# OSCAR, Osteoclast-associated immunoglobulin-like receptor in Homo sapiens

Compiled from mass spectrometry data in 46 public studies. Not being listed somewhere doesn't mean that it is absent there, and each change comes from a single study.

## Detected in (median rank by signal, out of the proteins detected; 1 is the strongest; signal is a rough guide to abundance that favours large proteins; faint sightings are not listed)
urine	rank 180 of 930 (14 studies, middle half 140 to 200)
cerebrospinal fluid	rank 510 of 1600 (3 studies, 340 to 630)
bronchoalveolar lavage fluid	rank 710 of 2000 (3 studies, 380 to 1900)
blood neutrophils	rank 1200 of 3900 (8 studies, middle half 980 to 1500)
neutrophils	rank 1000 of 2800 (3 studies, 830 to 1500)
amniotic fluid	rank 1100 of 1700 (2 studies, 1000 to 1200)
low-density neutrophils	rank 2000 of 3200 (1 study)
monocyte-derived macrophages	rank 2900 of 4300 (3 studies, 2300 to 3000)
carotid atherosclerotic plaque	rank 3100 of 4400 (1 study)
NT2-D1 cells	rank 3300 of 4800 (1 study)
pelvis bone marrow	rank 3800 of 5500 (1 study)
peripheral blood mononuclear cells	rank 4600 of 6600 (1 study)

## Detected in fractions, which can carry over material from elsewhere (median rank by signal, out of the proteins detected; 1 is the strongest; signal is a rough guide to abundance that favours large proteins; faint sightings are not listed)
blood plasma, depleted of abundant proteins	rank 390 of 2000 (2 studies, 140 to 640)

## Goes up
human acute myeloid leukaemia cells | TGS1 knockdown vs control shRNA | 1.7-fold (n=3)
human iPSC-derived macrophages (KOLF2 line) differentiated in culture | LPS (24 h) vs unstimulated | 2.6-fold (n=3)
in vitro polarized macrophages derived from blood monocytes of healthy donors | M1 polarization (LPS + IFN-gamma) vs M2 polarization (IL-4 + IL-13) | 2.2-fold (n=3)

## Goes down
serum from human adults depleted of abundant proteins | 4 months after COVID-19 vs acute phase | 2-fold (n=16)
human HT-1080 fibrosarcoma cells | elesclomol with CuCl2 vs vehicle (DMSO) | 1.4-fold (n=3)
urine of adult people | CKD stage 3 vs healthy controls | 3.8-fold (n=6)
urine of adult people | CKD stage 5 vs healthy controls | 27-fold (n=6)
urine of adult people | CKD stage 5 vs CKD stage 1 | 24-fold (n=9)

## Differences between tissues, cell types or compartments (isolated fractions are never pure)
Homo sapiens | low-density vs normal-density neutrophils, both from G-CSF-treated donors | 3.2-fold lower (n=6)